# snx4 – Snx4 protein in Danio rerio [Q58EC1]

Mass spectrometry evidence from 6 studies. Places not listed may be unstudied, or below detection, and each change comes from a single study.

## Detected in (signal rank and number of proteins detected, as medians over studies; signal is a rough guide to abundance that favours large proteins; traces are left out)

PAC2 cells; no. 2500 of 6400 (1 study)
liver; no. 2400 of 5200 (1 study)
sperm; no. 2500 of 4700 (1 study)
larva; no. 3000 of 6000 (1 study)
larval trunk; no. 3300 of 5700 (1 study)
ventricle; no. 3100 of 5000 (1 study)
atrium; no. 3400 of 5300 (1 study)